Title: Sus scrofa SERPING1 Serpin family G member 1 [A0A5K1UE53]

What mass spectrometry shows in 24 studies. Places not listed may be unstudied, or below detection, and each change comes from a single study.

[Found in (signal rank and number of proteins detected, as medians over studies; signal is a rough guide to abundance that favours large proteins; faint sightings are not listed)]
- blood plasma: rank 42 of 1000 (1 study)
- cerebrospinal fluid: rank 92 of 740 (1 study)
- blood serum: rank 79 of 320 (1 study)
- small intestine submucosa: rank 240 of 1300 (1 study)
- ileal contents: rank 130 of 270 (1 study)
- lung: rank 770 of 4200 (2 studies, 440 to 1100)
- lung upper lobe: rank 700 of 2900 (1 study)
- right atrium: rank 990 of 5200 (1 study)
- breast: rank 700 of 2200 (1 study)
- lung lower lobe: rank 930 of 3200 (1 study)
- lung: rank 1200 of 4600 (1 study)
- left atrium: rank 1300 of 5200 (1 study)
- artery: rank 860 of 2100 (1 study)
- right ventricle: rank 1400 of 5000 (1 study)
- liver: rank 1200 of 3700 (2 studies, 1000 to 1400)
- longissimus dorsi muscle: rank 1500 of 5100 (1 study)
- left ventricle: rank 1600 of 5000 (1 study)
- heart left ventricle: rank 1600 of 3500 (1 study)
- ileum: rank 1700 of 3300 (1 study)
- skeletal muscle: rank 1700 of 3000 (1 study)
- proximal colon: rank 1900 of 3500 (1 study)
- jejunum: rank 1900 of 3500 (1 study)
- heart: rank 1600 of 2400 (1 study)
- distal colon: rank 2100 of 3200 (1 study)
- pancreas: rank 3100 of 6500 (2 studies, 3000 to 3200)
- kidney: rank 2300 of 3300 (1 study)

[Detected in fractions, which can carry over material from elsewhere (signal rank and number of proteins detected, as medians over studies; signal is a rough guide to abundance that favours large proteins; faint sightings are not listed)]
- blood serum, depleted of abundant proteins: rank 22 of 390 (1 study)
- blood plasma, depleted of abundant proteins: rank 40 of 620 (2 studies, 26 to 53)

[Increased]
- skeletal muscle (tibialis cranialis) of 3.5-month-old pigs; Duchenne muscular dystrophy model (DMD exon 52 deletion) vs wild type: 1.6x (n=3)

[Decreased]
- blood plasma of female Yorkshire pigs depleted of abundant proteins, 36 h into the experiment; abdominal sepsis with early APRV vs sham laparotomy: 1.6x (n=4)